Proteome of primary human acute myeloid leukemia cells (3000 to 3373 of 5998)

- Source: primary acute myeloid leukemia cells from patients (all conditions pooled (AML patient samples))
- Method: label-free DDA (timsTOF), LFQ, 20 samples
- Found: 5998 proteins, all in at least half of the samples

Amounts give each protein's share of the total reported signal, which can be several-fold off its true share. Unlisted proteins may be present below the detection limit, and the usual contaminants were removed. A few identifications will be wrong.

3000. MRPS15, Small ribosomal subunit protein uS15m	42 ppm
3001. SEPTIN8, Septin-8	42 ppm, detected in 16 of 20
3002. NELFA, Negative elongation factor A	41 ppm, detected in 19 of 20
3003. CYTH1, Cytohesin-1	41 ppm, detected in 18 of 20
3004. MCRS1, Microspherule protein 1	41 ppm, detected in 19 of 20
3005. KIAA2013, Uncharacterized protein KIAA2013	41 ppm
3006. LMAN2L, VIP36-like protein	41 ppm
3007. RFTN1, Raftlin	41 ppm
3008. HIKESHI, Protein Hikeshi	41 ppm, detected in 17 of 20
3009. SOAT1, Sterol O-acyltransferase 1	41 ppm
3010. LARP1, La-related protein 1	41 ppm
3011. GTF3C2, General transcription factor 3C polypeptide 2	41 ppm
3012. GATD1, Glutamine amidotransferase-like class 1 domain-containing protein 1	41 ppm
3013. HINT3, Adenosine 5'-monophosphoramidase HINT3	41 ppm
3014. MYO5A, Unconventional myosin-Va	41 ppm
3015. DOCK10, Dedicator of cytokinesis protein 10	41 ppm
3016. TTC33, Tetratricopeptide repeat protein 33	41 ppm, detected in 17 of 20
3017. AP3D1, AP-3 complex subunit delta-1	41 ppm
3018. NUDT1, Oxidized purine nucleoside triphosphate hydrolase	41 ppm
3019. USP9X, Ubiquitin carboxyl-terminal hydrolase 9X	41 ppm
3020. HELLS, Lymphoid-specific helicase	41 ppm, detected in 18 of 20
3021. APOL2, Apolipoprotein L2	41 ppm
3022. DBN1, Drebrin	41 ppm
3023. ODF2, Outer dense fiber protein 2	41 ppm
3024. RANBP9, Ran-binding protein 9	41 ppm
3025. MTHFD1L, Monofunctional C1-tetrahydrofolate synthase, mitochondrial	41 ppm
3026. EIF2B2, Translation initiation factor eIF2B subunit beta	41 ppm
3027. RB1CC1, RB1-inducible coiled-coil protein 1	41 ppm, detected in 19 of 20
3028. THOP1, Thimet oligopeptidase	41 ppm
3029. SEC23IP, SEC23-interacting protein	41 ppm
3030. SEC11C, Signal peptidase complex catalytic subunit SEC11C	41 ppm
3031. NCOA7, Nuclear receptor coactivator 7	41 ppm, detected in 15 of 20
3032. CNOT3, CCR4-NOT transcription complex subunit 3	41 ppm
3033. UBLCP1, Ubiquitin-like domain-containing CTD phosphatase 1	41 ppm, detected in 19 of 20
3034. RYBP, RING1 and YY1-binding protein	41 ppm, detected in 19 of 20
3035. PNKP, Bifunctional polynucleotide phosphatase/kinase	41 ppm
3036. ACSL4, Long-chain-fatty-acid--CoA ligase 4	41 ppm
3037. TRAF2, TNF receptor-associated factor 2	41 ppm
3038. AAK1, AP2-associated protein kinase 1	40 ppm, detected in 18 of 20
3039. TBK1, Serine/threonine-protein kinase TBK1	40 ppm
3040. WDR41, WD repeat-containing protein 41	40 ppm, detected in 18 of 20
3041. CUL1, Cullin-1	40 ppm
3042. TTC19, Tetratricopeptide repeat protein 19, mitochondrial	40 ppm
3043. PTTG1IP, Pituitary tumor-transforming gene 1 protein-interacting protein	40 ppm, detected in 18 of 20
3044. SPG11, Spatacsin	40 ppm, detected in 19 of 20
3045. ISG15, Ubiquitin-like protein ISG15	40 ppm
3046. CTSL, Procathepsin L	40 ppm
3047. BLOC1S1, Biogenesis of lysosome-related organelles complex 1 subunit 1	40 ppm
3048. BICD2, Protein bicaudal D homolog 2	40 ppm
3049. EXOSC4, Exosome complex component RRP41	40 ppm
3050. PMM2, Phosphomannomutase 2	40 ppm, detected in 19 of 20
3051. RNASEH2C, Ribonuclease H2 subunit C	40 ppm
3052. PNPO, Pyridoxine-5'-phosphate oxidase	40 ppm
3053. COMMD9, COMM domain-containing protein 9	40 ppm
3054. TUBA1C, Tubulin alpha-1C chain	40 ppm, detected in 18 of 20
3055. TOM1, Target of Myb1 membrane trafficking protein	40 ppm
3056. DDX24, ATP-dependent RNA helicase DDX24	40 ppm
3057. VPS33A, Vacuolar protein sorting-associated protein 33A	40 ppm
3058. GTF3C3, General transcription factor 3C polypeptide 3	40 ppm
3059. CD37, Leukocyte antigen CD37	40 ppm, detected in 19 of 20
3060. CIAPIN1, Anamorsin	40 ppm
3061. WIPF1, WAS/WASL-interacting protein family member 1	40 ppm, detected in 16 of 20
3062. ACO1, Cytoplasmic aconitate hydratase	40 ppm
3063. TBRG4, FAST kinase domain-containing protein 4	40 ppm
3064. DDX47, Probable ATP-dependent RNA helicase DDX47	40 ppm
3065. SRM, Spermidine synthase	40 ppm
3066. EXOSC5, Exosome complex component RRP46	40 ppm
3067. SPG21, Maspardin	40 ppm
3068. ALG3, Dol-P-Man:Man(5)GlcNAc(2)-PP-Dol alpha-1,3-mannosyltransferase	40 ppm
3069. HPF1, Histone PARylation factor 1	40 ppm, detected in 19 of 20
3070. APAF1, Apoptotic protease-activating factor 1	40 ppm
3071. PHPT1, 14 kDa phosphohistidine phosphatase	40 ppm, detected in 17 of 20
3072. ZMYM3, Zinc finger MYM-type protein 3	40 ppm
3073. CD81, CD81 antigen	40 ppm, detected in 19 of 20
3074. MRPL32, Large ribosomal subunit protein bL32m	40 ppm
3075. ACYP2, Acylphosphatase-2	40 ppm, detected in 18 of 20
3076. ARHGAP17, Rho GTPase-activating protein 17	40 ppm, detected in 19 of 20
3077. RIF1, Telomere-associated protein RIF1	40 ppm
3078. SLC44A1, Choline transporter-like protein 1	40 ppm
3079. COQ3, Ubiquinone biosynthesis O-methyltransferase, mitochondrial	40 ppm
3080. CHCHD4, Mitochondrial intermembrane space import and assembly protein 40	40 ppm
3081. RETREG3, Reticulophagy regulator 3	40 ppm
3082. CD300A, CMRF35-like molecule 8	40 ppm, detected in 18 of 20
3083. ARL1, ADP-ribosylation factor-like protein 1	40 ppm
3084. EIF2A, Eukaryotic translation initiation factor 2A	40 ppm
3085. PPTC7, Protein phosphatase PTC7 homolog	39 ppm
3086. ORC3, Origin recognition complex subunit 3	39 ppm
3087. CHD1L, Chromodomain-helicase-DNA-binding protein 1-like	39 ppm
3088. MCMBP, Mini-chromosome maintenance complex-binding protein	39 ppm
3089. ACAT2, Acetyl-CoA acetyltransferase, cytosolic	39 ppm
3090. RNF114, E3 ubiquitin-protein ligase RNF114	39 ppm
3091. SMAD4, Mothers against decapentaplegic homolog 4	39 ppm
3092. CEP41, Centrosomal protein of 41 kDa	39 ppm, detected in 16 of 20
3093. UMPS, Uridine 5'-monophosphate synthase	39 ppm
3094. AQR, RNA helicase aquarius	39 ppm
3095. GNPAT, Dihydroxyacetone phosphate acyltransferase	39 ppm
3096. PLA2G15, Lysosomal phospholipase A and acyltransferase	39 ppm
3097. HS2ST1, Heparan sulfate 2-O-sulfotransferase 1	39 ppm
3098. LACTB2, Endoribonuclease LACTB2	39 ppm
3099. UBASH3B, Ubiquitin-associated and SH3 domain-containing protein B	39 ppm, detected in 19 of 20
3100. ARL6IP4, ADP-ribosylation factor-like protein 6-interacting protein 4	39 ppm
3101. POLG2, DNA polymerase subunit gamma-2	39 ppm
3102. ACBD5, Acyl-CoA-binding domain-containing protein 5	39 ppm
3103. JPT2, Jupiter microtubule associated homolog 2	39 ppm, detected in 15 of 20
3104. JCHAIN, Immunoglobulin J chain	39 ppm, detected in 18 of 20
3105. BET1, BET1 homolog	39 ppm, detected in 18 of 20
3106. IDI1, Isopentenyl-diphosphate Delta-isomerase 1	39 ppm
3107. CHMP1B, Charged multivesicular body protein 1b	39 ppm
3108. RAB31, Ras-related protein Rab-31	39 ppm
3109. GBF1, Golgi-specific brefeldin A-resistance guanine nucleotide exchange factor 1	39 ppm
3110. ARL2, ADP-ribosylation factor-like protein 2	39 ppm
3111. STAT5B, Signal transducer and activator of transcription 5B	39 ppm
3112. PHIP, PH-interacting protein	39 ppm
3113. TMCO1, Calcium load-activated calcium channel	39 ppm, detected in 18 of 20
3114. TNPO3, Transportin-3	39 ppm
3115. CWC15, Spliceosome-associated protein CWC15 homolog	39 ppm, detected in 19 of 20
3116. NOP14, Nucleolar protein 14	39 ppm
3117. PAPOLA, Poly(A) polymerase alpha	39 ppm
3118. CIAO1, Probable cytosolic iron-sulfur protein assembly protein CIAO1	39 ppm
3119. PTPN7, Tyrosine-protein phosphatase non-receptor type 7	39 ppm, detected in 18 of 20
3120. ITSN2, Intersectin-2	39 ppm
3121. PHGDH, D-3-phosphoglycerate dehydrogenase	39 ppm
3122. DGKZ, Diacylglycerol kinase zeta	39 ppm
3123. CHTOP, Chromatin target of PRMT1 protein	39 ppm, detected in 16 of 20
3124. BROX, BRO1 domain-containing protein BROX	39 ppm, detected in 19 of 20
3125. TOR1B, Torsin-1B	39 ppm
3126. GOLPH3, Golgi phosphoprotein 3	39 ppm
3127. CEP250, Centrosome-associated protein CEP250	39 ppm
3128. ATPAF2, ATP synthase mitochondrial F1 complex assembly factor 2	39 ppm
3129. DNPH1, 5-hydroxymethyl-dUMP N-hydrolase	39 ppm
3130. SLC35B2, Adenosine 3'-phospho 5'-phosphosulfate transporter 1	38 ppm
3131. QTRT1, Queuine tRNA-ribosyltransferase catalytic subunit 1	38 ppm
3132. EEFSEC, Selenocysteine-specific elongation factor	38 ppm
3133. TRMT2B, tRNA (uracil-5-)-methyltransferase homolog B	38 ppm, detected in 13 of 20
3134. RBX1, E3 ubiquitin-protein ligase RBX1	38 ppm
3135. DGUOK, Deoxyguanosine kinase, mitochondrial	38 ppm
3136. POLD1, DNA polymerase delta catalytic subunit	38 ppm
3137. MRPL28, Large ribosomal subunit protein bL28m	38 ppm
3138. EHMT2, Histone-lysine N-methyltransferase EHMT2	38 ppm
3139. AP1S1, AP-1 complex subunit sigma-1A	38 ppm, detected in 13 of 20
3140. FAM98A, Protein FAM98A	38 ppm
3141. LYPLAL1, Lysophospholipase-like protein 1	38 ppm
3142. SMARCD1, SWI/SNF-related matrix-associated actin-dependent regulator of chromatin subfamily D member 1	38 ppm
3143. UBE2V2, Ubiquitin-conjugating enzyme E2 variant 2	38 ppm, detected in 11 of 20
3144. TAF4, Transcription initiation factor TFIID subunit 4	38 ppm
3145. CP, Ceruloplasmin	38 ppm
3146. VMA21, Vacuolar ATPase assembly integral membrane protein VMA21	38 ppm, detected in 17 of 20
3147. PEX19, Peroxisomal biogenesis factor 19	38 ppm
3148. SLC37A4, Glucose-6-phosphate exchanger SLC37A4	38 ppm
3149. TACO1, Translational activator of cytochrome c oxidase 1	38 ppm
3150. TUBGCP2, Gamma-tubulin complex component 2	38 ppm
3151. ARMC8, Armadillo repeat-containing protein 8	38 ppm
3152. FAF1, FAS-associated factor 1	38 ppm
3153. LPXN, Leupaxin	38 ppm
3154. STAG1, Cohesin subunit SA-1	38 ppm
3155. GBP2, Guanylate-binding protein 2	38 ppm, detected in 19 of 20
3156. RIPK1, Receptor-interacting serine/threonine-protein kinase 1	38 ppm
3157. AP3M1, AP-3 complex subunit mu-1	38 ppm
3158. MAP2K1, Dual specificity mitogen-activated protein kinase kinase 1	38 ppm, detected in 19 of 20
3159. PFDN5, Prefoldin subunit 5	38 ppm
3160. BYSL, Bystin	38 ppm
3161. STAU1, Double-stranded RNA-binding protein Staufen homolog 1	38 ppm
3162. ATP2B1, Plasma membrane calcium-transporting ATPase 1	38 ppm
3163. VPS33B, Vacuolar protein sorting-associated protein 33B	38 ppm
3164. PPAN, Suppressor of SWI4 1 homolog	38 ppm
3165. CALCOCO2, Calcium-binding and coiled-coil domain-containing protein 2	38 ppm
3166. CIT, Citron Rho-interacting kinase	38 ppm, detected in 16 of 20
3167. STEAP3, Metalloreductase STEAP3	38 ppm
3168. TRAM1, Translocating chain-associated membrane protein 1	38 ppm
3169. FHIT, Bis(5'-adenosyl)-triphosphatase	38 ppm, detected in 19 of 20
3170. EPB42, Protein 4.2	38 ppm, detected in 18 of 20
3171. SURF1, Surfeit locus protein 1	38 ppm
3172. RNF20, E3 ubiquitin-protein ligase BRE1A	37 ppm
3173. SMAP2, Stromal membrane-associated protein 2	37 ppm
3174. KDM5B, Lysine-specific demethylase 5B	37 ppm
3175. EXOSC1, Exosome complex component CSL4	37 ppm, detected in 18 of 20
3176. GOLM2, Protein GOLM2	37 ppm
3177. MGAT1, Alpha-1,3-mannosyl-glycoprotein 2-beta-N-acetylglucosaminyltransferase	37 ppm
3178. CCDC6, Coiled-coil domain-containing protein 6	37 ppm
3179. GPATCH8, G patch domain-containing protein 8	37 ppm
3180. SPG7, Mitochondrial inner membrane m-AAA protease component paraplegin	37 ppm
3181. PDXDC1, Pyridoxal-dependent decarboxylase domain-containing protein 1	37 ppm
3182. BNIP3L, BCL2/adenovirus E1B 19 kDa protein-interacting protein 3-like	37 ppm
3183. NGDN, Neuroguidin	37 ppm
3184. FAM114A2, Protein FAM114A2	37 ppm
3185. BORCS5, BLOC-1-related complex subunit 5	37 ppm
3186. FAH, Fumarylacetoacetase	37 ppm
3187. PIN4, Peptidyl-prolyl cis-trans isomerase NIMA-interacting 4	37 ppm, detected in 16 of 20
3188. GON7, EKC/KEOPS complex subunit GON7	37 ppm, detected in 19 of 20
3189. PUM1, Pumilio homolog 1	37 ppm, detected in 19 of 20
3190. GOT1, Aspartate aminotransferase, cytoplasmic	37 ppm
3191. DNAJC1, DnaJ homolog subfamily C member 1	37 ppm
3192. ANKRD13A, Ankyrin repeat domain-containing protein 13A	37 ppm
3193. LSS, Lanosterol synthase	37 ppm
3194. PITHD1, PITH domain-containing protein 1	37 ppm
3195. CARD9, Caspase recruitment domain-containing protein 9	37 ppm
3196. FKBP11, Peptidyl-prolyl cis-trans isomerase FKBP11	37 ppm
3197. RAB24, Ras-related protein Rab-24	37 ppm
3198. CCNK, Cyclin-K	37 ppm
3199. LRRC8D, Volume-regulated anion channel subunit LRRC8D	37 ppm
3200. TFCP2, Alpha-globin transcription factor CP2	37 ppm
3201. STK39, STE20/SPS1-related proline-alanine-rich protein kinase	37 ppm
3202. NDE1, Nuclear distribution protein nudE homolog 1	37 ppm, detected in 19 of 20
3203. COX15, Heme A synthase COX15	37 ppm
3204. NMNAT1, Nicotinamide/nicotinic acid mononucleotide adenylyltransferase 1	37 ppm
3205. VPS16, Vacuolar protein sorting-associated protein 16 homolog	37 ppm
3206. WDR91, WD repeat-containing protein 91	37 ppm
3207. KDM3B, Lysine-specific demethylase 3B	37 ppm
3208. GTF3C1, General transcription factor 3C polypeptide 1	37 ppm
3209. POGLUT3, Protein O-glucosyltransferase 3	37 ppm
3210. COPS6, COP9 signalosome complex subunit 6	37 ppm
3211. MIER1, Mesoderm induction early response protein 1	37 ppm
3212. ZNF185, Zinc finger protein 185	37 ppm
3213. EMB, Embigin	37 ppm, detected in 19 of 20
3214. SELPLG, P-selectin glycoprotein ligand 1	37 ppm
3215. GFPT1, Glutamine--fructose-6-phosphate aminotransferase [isomerizing] 1	37 ppm
3216. LPP, Lipoma-preferred partner	37 ppm, detected in 19 of 20
3217. ORM1, Alpha-1-acid glycoprotein 1	37 ppm
3218. ARPP19, cAMP-regulated phosphoprotein 19	37 ppm, detected in 12 of 20
3219. APIP, Methylthioribulose-1-phosphate dehydratase	37 ppm, detected in 18 of 20
3220. CTR9, RNA polymerase-associated protein CTR9 homolog	37 ppm
3221. SRBD1, S1 RNA-binding domain-containing protein 1	37 ppm
3222. RBM5, RNA-binding protein 5	37 ppm
3223. MAN1A1, Mannosyl-oligosaccharide 1,2-alpha-mannosidase IA	37 ppm
3224. CUL2, Cullin-2	37 ppm
3225. CAVIN2, Caveolae-associated protein 2	37 ppm
3226. COQ6, Ubiquinone biosynthesis monooxygenase COQ6, mitochondrial	37 ppm
3227. JAK2, Tyrosine-protein kinase JAK2	37 ppm, detected in 19 of 20
3228. MGA, MAX gene-associated protein	37 ppm, detected in 19 of 20
3229. PLA2G4A, Cytosolic phospholipase A2	37 ppm
3230. RING1, E3 ubiquitin-protein ligase RING1	37 ppm
3231. EML2, Echinoderm microtubule-associated protein-like 2	37 ppm
3232. ZMYM4, Zinc finger MYM-type protein 4	37 ppm
3233. PACS1, Phosphofurin acidic cluster sorting protein 1	37 ppm
3234. ING5, Inhibitor of growth protein 5	37 ppm
3235. EXOC8, Exocyst complex component 8	37 ppm
3236. NSUN4, 5-cytosine rRNA methyltransferase NSUN4	37 ppm
3237. GTF2F2, General transcription factor IIF subunit 2	36 ppm
3238. RAB3GAP1, Rab3 GTPase-activating protein catalytic subunit	36 ppm
3239. NEK7, Serine/threonine-protein kinase Nek7	36 ppm, detected in 19 of 20
3240. MRPS26, Small ribosomal subunit protein mS26	36 ppm
3241. UBQLN2, Ubiquilin-2	36 ppm
3242. RTF1, RNA polymerase-associated protein RTF1 homolog	36 ppm, detected in 19 of 20
3243. QRICH1, Transcriptional regulator QRICH1	36 ppm
3244. RHEB, GTP-binding protein Rheb	36 ppm
3245. WDFY4, WD repeat- and FYVE domain-containing protein 4	36 ppm
3246. HSBP1, Heat shock factor-binding protein 1	36 ppm
3247. INTS5, Integrator complex subunit 5	36 ppm
3248. ARMC1, Armadillo repeat-containing protein 1	36 ppm
3249. CWF19L1, CWF19-like protein 1	36 ppm
3250. TOMM7, Mitochondrial import receptor subunit TOM7 homolog	36 ppm, detected in 15 of 20
3251. KIF13B, Kinesin-like protein KIF13B	36 ppm
3252. HEMGN, Hemogen	36 ppm, detected in 15 of 20
3253. FYB1, FYN-binding protein 1	36 ppm
3254. SHC1, SHC-transforming protein 1	36 ppm
3255. MKLN1, Muskelin	36 ppm, detected in 18 of 20
3256. MPP1, 55 kDa erythrocyte membrane protein	36 ppm
3257. PEX16, Peroxisomal membrane protein PEX16	36 ppm
3258. GMPPB, Mannose-1-phosphate guanylyltransferase catalytic subunit beta	36 ppm
3259. MRPS35, Small ribosomal subunit protein mS35	36 ppm
3260. PIK3CD, Phosphatidylinositol 4,5-bisphosphate 3-kinase catalytic subunit delta isoform	36 ppm
3261. BRCC3, Lys-63-specific deubiquitinase BRCC36	36 ppm
3262. ARHGEF18, Rho guanine nucleotide exchange factor 18	36 ppm
3263. TUBB6, Tubulin beta-6 chain	36 ppm, detected in 19 of 20
3264. BORCS7, BLOC-1-related complex subunit 7	36 ppm
3265. DCTD, Deoxycytidylate deaminase	36 ppm, detected in 19 of 20
3266. RNMT, mRNA cap guanine-N(7) methyltransferase	36 ppm
3267. SUZ12, Polycomb protein SUZ12	36 ppm
3268. NAA15, N-alpha-acetyltransferase 15, NatA auxiliary subunit	36 ppm
3269. SIKE1, Suppressor of IKBKE 1	36 ppm, detected in 19 of 20
3270. THNSL1, Threonine synthase-like 1	36 ppm
3271. CNPY4, Protein canopy homolog 4	36 ppm
3272. COPS7A, COP9 signalosome complex subunit 7a	36 ppm, detected in 19 of 20
3273. TACC3, Transforming acidic coiled-coil-containing protein 3	36 ppm
3274. AATF, Protein AATF	36 ppm
3275. TSC22D4, TSC22 domain family protein 4	36 ppm, detected in 19 of 20
3276. CBR4, 3-oxoacyl-[acyl-carrier-protein] reductase	36 ppm
3277. NT5C2, Cytosolic purine 5'-nucleotidase	36 ppm
3278. TMED3, Transmembrane emp24 domain-containing protein 3	36 ppm
3279. VSTM1, V-set and transmembrane domain-containing protein 1	35 ppm, detected in 18 of 20
3280. EXOSC2, Exosome complex component RRP4	35 ppm
3281. VWF, von Willebrand factor	35 ppm
3282. VWA8, von Willebrand factor A domain-containing protein 8	35 ppm
3283. COQ7, NADPH-dependent 3-demethoxyubiquinone 3-hydroxylase, mitochondrial	35 ppm
3284. BAG4, BAG family molecular chaperone regulator 4	35 ppm, detected in 19 of 20
3285. CLIP1, CAP-Gly domain-containing linker protein 1	35 ppm
3286. NAAA, N-acylethanolamine-hydrolyzing acid amidase	35 ppm
3287. CCDC90B, Coiled-coil domain-containing protein 90B, mitochondrial	35 ppm
3288. SPEN, Msx2-interacting protein	35 ppm
3289. TNFAIP8L2, Tumor necrosis factor alpha-induced protein 8-like protein 2	35 ppm, detected in 19 of 20
3290. LUC7L, Putative RNA-binding protein Luc7-like 1	35 ppm, detected in 18 of 20
3291. CANT1, Soluble calcium-activated nucleotidase 1	35 ppm
3292. EIPR1, EARP and GARP complex-interacting protein 1	35 ppm
3293. PEA15, Astrocytic phosphoprotein PEA-15	35 ppm
3294. NLN, Neurolysin, mitochondrial	35 ppm
3295. RNF2, E3 ubiquitin-protein ligase RING2	35 ppm
3296. AKAP13, A-kinase anchor protein 13	35 ppm
3297. MMAA, Methylmalonic aciduria type A protein, mitochondrial	35 ppm
3298. DCAF13, DDB1- and CUL4-associated factor 13	35 ppm
3299. HLA-DMB, HLA class II histocompatibility antigen, DM beta chain	35 ppm, detected in 15 of 20
3300. ZFYVE16, Zinc finger FYVE domain-containing protein 16	35 ppm, detected in 15 of 20
3301. GBP1, Guanylate-binding protein 1	35 ppm
3302. DHX40, Probable ATP-dependent RNA helicase DHX40	35 ppm
3303. FNTA, Protein farnesyltransferase/geranylgeranyltransferase type-1 subunit alpha	35 ppm
3304. LANCL2, LanC-like protein 2	35 ppm
3305. PEPD, Xaa-Pro dipeptidase	35 ppm, detected in 19 of 20
3306. ZC3H14, Zinc finger CCCH domain-containing protein 14	35 ppm, detected in 19 of 20
3307. THEM6, Protein THEM6	35 ppm
3308. ICAM2, Intercellular adhesion molecule 2	35 ppm
3309. CMBL, Carboxymethylenebutenolidase homolog	35 ppm, detected in 19 of 20
3310. NOP9, Nucleolar protein 9	35 ppm
3311. PPP1R10, Serine/threonine-protein phosphatase 1 regulatory subunit 10	35 ppm
3312. CDYL, Chromodomain Y-like protein	35 ppm
3313. CD34, Hematopoietic progenitor cell antigen CD34	35 ppm, detected in 14 of 20
3314. AKR1C3, Aldo-keto reductase family 1 member C3	35 ppm, detected in 19 of 20
3315. UXS1, UDP-glucuronic acid decarboxylase 1	35 ppm
3316. MRPL27, Large ribosomal subunit protein bL27m	35 ppm
3317. AP2S1, AP-2 complex subunit sigma	35 ppm, detected in 19 of 20
3318. WIZ, Protein Wiz	35 ppm
3319. CAMLG, Guided entry of tail-anchored proteins factor CAMLG	35 ppm, detected in 19 of 20
3320. MRPL30, Large ribosomal subunit protein uL30m	35 ppm
3321. CXXC1, CXXC-type zinc finger protein 1	35 ppm
3322. SEC24B, Protein transport protein Sec24B	35 ppm
3323. USP24, Ubiquitin carboxyl-terminal hydrolase 24	35 ppm
3324. VPS4A, Vacuolar protein sorting-associated protein 4A	35 ppm
3325. UBE2E2/UBE2E3, Ubiquitin-conjugating enzyme E2 E2	35 ppm, detected in 17 of 20
3326. EXOC7, Exocyst complex component 7	35 ppm
3327. OCIAD2, OCIA domain-containing protein 2	35 ppm, detected in 19 of 20
3328. WDR55, WD repeat-containing protein 55	35 ppm
3329. RNF31, E3 ubiquitin-protein ligase RNF31	35 ppm
3330. ERBIN, Erbin	35 ppm, detected in 19 of 20
3331. ARHGAP15, Rho GTPase-activating protein 15	35 ppm
3332. POLE, DNA polymerase epsilon catalytic subunit A	35 ppm, detected in 17 of 20
3333. TBC1D9B, TBC1 domain family member 9B	35 ppm
3334. MRPL22, Large ribosomal subunit protein uL22m	35 ppm, detected in 19 of 20
3335. PPME1, Protein phosphatase methylesterase 1	35 ppm
3336. SLC38A10, Solute carrier family 38 member 10	35 ppm
3337. PAK1, Serine/threonine-protein kinase PAK 1	34 ppm, detected in 19 of 20
3338. SYVN1, E3 ubiquitin-protein ligase synoviolin	34 ppm
3339. ELP1, Elongator complex protein 1	34 ppm
3340. LRRFIP2, Leucine-rich repeat flightless-interacting protein 2	34 ppm
3341. NR3C1, Glucocorticoid receptor	34 ppm
3342. KPNA2, Importin subunit alpha-1	34 ppm
3343. STAMBP, STAM-binding protein	34 ppm
3344. NT5DC1, 5'-nucleotidase domain-containing protein 1	34 ppm
3345. BIRC6, Dual E2 ubiquitin-conjugating enzyme/E3 ubiquitin-protein ligase BIRC6	34 ppm
3346. STARD3NL, STARD3 N-terminal-like protein	34 ppm
3347. MPHOSPH8, M-phase phosphoprotein 8	34 ppm
3348. GATAD2B, Transcriptional repressor p66-beta	34 ppm
3349. MOV10, Helicase MOV-10	34 ppm, detected in 18 of 20
3350. SH3GL1, Endophilin-A2	34 ppm, detected in 18 of 20
3351. RABGGTA, Geranylgeranyl transferase type-2 subunit alpha	34 ppm, detected in 17 of 20
3352. AHSP, Alpha-hemoglobin-stabilizing protein	34 ppm, detected in 14 of 20
3353. CLIC4, Chloride intracellular channel protein 4	34 ppm
3354. GHDC, GH3 domain-containing protein	34 ppm
3355. DOK3, Docking protein 3	34 ppm, detected in 19 of 20
3356. WDR70, WD repeat-containing protein 70	34 ppm
3357. AGL, Glycogen debranching enzyme	34 ppm
3358. SDHD, Succinate dehydrogenase [ubiquinone] cytochrome b small subunit, mitochondrial	34 ppm
3359. THOC7, THO complex subunit 7	34 ppm
3360. MCAT, Malonyl-CoA-acyl carrier protein transacylase, mitochondrial	34 ppm
3361. NOC3L, Nucleolar complex protein 3 homolog	34 ppm
3362. BCCIP, BRCA2 and CDKN1A-interacting protein	34 ppm
3363. NCAPH, Condensin complex subunit 2	34 ppm
3364. CRELD1, Protein disulfide isomerase CRELD1	34 ppm
3365. RIOX1, Ribosomal oxygenase 1	34 ppm
3366. MIOS, GATOR2 complex protein MIOS	34 ppm
3367. XPOT, Exportin-T	34 ppm
3368. STX18, Syntaxin-18	34 ppm
3369. MRPL18, Large ribosomal subunit protein uL18m	34 ppm
3370. ERLEC1, Endoplasmic reticulum lectin 1	34 ppm
3371. ANTXR2, Anthrax toxin receptor 2	34 ppm
3372. VKORC1L1, Vitamin K epoxide reductase complex subunit 1-like protein 1	34 ppm
3373. RCC1L, RCC1-like G exchanging factor-like protein	34 ppm